UDP-glucuronosyltransferase (Ugt2b5), Mus musculus

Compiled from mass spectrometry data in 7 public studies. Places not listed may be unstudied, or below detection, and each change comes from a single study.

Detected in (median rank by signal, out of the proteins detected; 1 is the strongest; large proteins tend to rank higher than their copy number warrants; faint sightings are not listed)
intestine: rank 2300 of 4500 (1 study)
hypothalamus: rank 3300 of 6000 (1 study)

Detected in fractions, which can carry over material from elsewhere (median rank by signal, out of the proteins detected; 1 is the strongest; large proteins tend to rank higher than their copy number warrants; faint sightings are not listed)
primary hepatocytes, insoluble fraction: rank 85 of 2200 (1 study)
liver, extracellular matrix: rank 680 of 2800 (1 study)

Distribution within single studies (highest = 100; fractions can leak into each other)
liver 100, kidney 1, brain 1

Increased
wild-type Citrobacter rodentium infection vs uninfected — intestinal epithelial cells isolated from the colon of mice — 1.5-fold (n=2)

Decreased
high-fat diet vs regular chow diet, 3 months — liver of Ldlr-deficient mice — 1.7-fold (n=6)

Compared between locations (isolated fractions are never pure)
liver vs brain — Mus musculus — 100-fold higher (n=2)